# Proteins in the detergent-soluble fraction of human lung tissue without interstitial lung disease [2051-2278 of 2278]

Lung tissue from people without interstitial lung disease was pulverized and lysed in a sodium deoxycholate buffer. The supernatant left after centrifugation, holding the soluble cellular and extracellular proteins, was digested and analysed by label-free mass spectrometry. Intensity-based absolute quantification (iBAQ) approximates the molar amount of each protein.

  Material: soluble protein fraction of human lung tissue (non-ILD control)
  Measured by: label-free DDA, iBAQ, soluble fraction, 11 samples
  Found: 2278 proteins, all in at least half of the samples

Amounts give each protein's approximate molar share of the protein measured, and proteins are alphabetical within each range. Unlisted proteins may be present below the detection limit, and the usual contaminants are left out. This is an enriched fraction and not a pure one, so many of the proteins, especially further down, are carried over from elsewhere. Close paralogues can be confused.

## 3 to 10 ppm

  ACTR10
  ADA2
  ADD2
  AGPS
  ALDH1A3
  ALOX15
  ALPL
  ANO6
  ANXA8L1
  AP3D1
  ARAP1
  ARHGAP25
  ATRN
  BCAT1
  BPIFA1
  C4A
  C6
  CACNA2D1
  CACNA2D2
  CD2AP
  CEMIP2
  CGN
  CKM
  CNBP
  COL4A3
  COL8A1
  COPG2
  CPN2
  CRTAC1
  CSPG4
  CTSE
  CUL4B
  DDX46
  DGLUCY
  DIAPH2
  DNAJA1
  DNAJC3
  DNM1L
  DPYD
  EIF2B5
  EIF3G
  EIF4B
  ENAH
  EPHX2
  EPPK1
  ERAP2
  ERICH3
  ETFDH
  F12
  FAM120A
  FAM3C
  FILIP1L
  FMNL1
  GBP4
  GIT1
  GOLGA2
  GOLPH3
  GSTA2
  GTF2I
  HPR
  HSPA12A
  HYDIN
  IGHV1-69
  IGLV6-57
  IMPA2
  INMT
  ITGA2B
  ITGAX
  ITGB4
  LIMA1
  LPXN
  LRPAP1
  MAPK14
  METAP2
  MICAL1
  MMP2
  MMRN1
  MMUT
  MUC5B
  MYO1F
  MYO1G
  MZB1
  NCCRP1
  NCKAP1L
  NEK9
  NPEPL1
  NRDC
  NT5C2
  NUP210
  OGFR
  OPA1
  OSBPL8
  P2RX4
  PALM
  PBXIP1
  PCYT2
  PDE5A
  PDPR
  PDS5B
  PDXDC1
  PF4
  PGM3
  PITRM1
  PLCG2
  PLXNB2
  PNPLA6
  PRKAA1
  PRPF31
  PRX
  PTGFRN
  PXDN
  RAI14
  RASIP1
  ROCK1
  RPS6KA3
  RRAGA
  SAA1
  SARG
  SCEL
  SCN7A
  SEC63
  SERPINB10
  SF3B2
  SHPK
  SLC11A1
  SLMAP
  SNRNP70
  SPAG9
  SRRT
  STAM
  STAT2
  STIM1
  SYNPO2
  TACC1
  TBL1XR1
  THOP1
  TJP2
  TMOD1
  TNS2
  TRIM21
  TRIP10
  TRPV2
  UACA
  UBR4
  UCHL1
  VPS35L
  XPO7
  ZFYVE26

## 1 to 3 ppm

  A2ML1
  ABLIM1
  AFDN
  AFG3L2
  AGL
  AHNAK2
  AKT1
  ANKRD44
  AOX1
  ARHGEF1
  CAD
  CHD4
  CLIP1
  CNPY4
  COL4A4
  COL6A5
  CPB2
  DARS2
  DBN1
  DMD
  DNAJC13
  DOCK2
  DST
  DYNC2H1
  EPB41L1
  FCGBP
  FHL2
  GCN1
  GOLGB1
  HBZ
  IGF2R
  IGHV1-24
  IL16
  IPO9
  ITGA7
  ITPR3
  LAMB3
  LPA
  LRBA
  LRRK2
  LTBP4
  MAN2A1
  MOXD1
  MTA2
  MUC5AC
  NAA15
  NQO1
  NUP155
  NUP205
  P3H1
  PARP4
  PDE12
  PFAS
  PI4KA
  RAD50
  RAMP2
  RNPS1
  RPL36
  SCIN
  SEC24A
  SERPINA4
  SLC25A13
  SMARCA2
  SMU1
  SPATA18
  SRRM2
  STAB1
  SVIL
  TNS3
  TOP2B
  TUBB3
  UNC45A
  USP9X
  VAC14
  VPS13C
  WASHC2C
  WASHC5
  WFDC2

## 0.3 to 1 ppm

  RNF213
  SYNE1